Title: Homo sapiens CIMAP1B (Ciliary microtubule associated protein 1B)

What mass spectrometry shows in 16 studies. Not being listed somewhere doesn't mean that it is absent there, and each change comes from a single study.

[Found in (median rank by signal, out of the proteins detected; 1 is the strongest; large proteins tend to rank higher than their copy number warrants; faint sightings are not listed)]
  small airway [#140 of 2600 (1 study)]
  nasal epithelium ALI culture [#210 of 4300 (1 study)]
  nasal epithelium ALI culture (Homo sapiens with Severe acute respiratory syndrome coronavirus 2) [#260 of 4300 (1 study)]
  lung airway cells [#180 of 1500 (1 study)]
  air-liquid interface bronchial epithelial cultures (Homo sapiens with Rhinovirus C) [#240 of 1900 (1 study)]
  honeycomb cyst airway [#410 of 3500 (1 study)]
  bronchoalveolar lavage fluid [#540 of 4600 (1 study)]
  bronchial epithelial cells [#890 of 3700 (1 study)]
  sperm [#1000 of 2600 (7 studies, 430 to 1800)]

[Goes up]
  ancestral SARS-CoV-2 (3 days) vs UV-inactivated ancestral virus, in human Calu-3 lung adenocarcinoma cells: 2.5-fold (n=3)
  ancestral SARS-CoV-2 (3 days) vs not infected, in human Calu-3 lung adenocarcinoma cells: 2.5-fold (n=3)
  alpha variant SARS-CoV-2 (3 days) vs not infected, in human Calu-3 lung adenocarcinoma cells: 2.2-fold (n=3)
  DRESS vs healthy skin, in pan-cytokeratin-positive keratinocytes laser-microdissected from FFPE skin biopsies of people: 1.6-fold (n=5)

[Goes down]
  STIL vs FOXJ1-negative epithelium, in laser-microdissected epithelial cells from human fallopian tube lesions and high-grade serous carcinoma: 2.9-fold (n=8)

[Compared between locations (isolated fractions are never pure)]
  FOXJ1-positive vs FOXJ1-negative epithelium, in laser-microdissected epithelial cells from human fallopian tube lesions and high-grade serous carcinoma: 4.8-fold higher (n=25)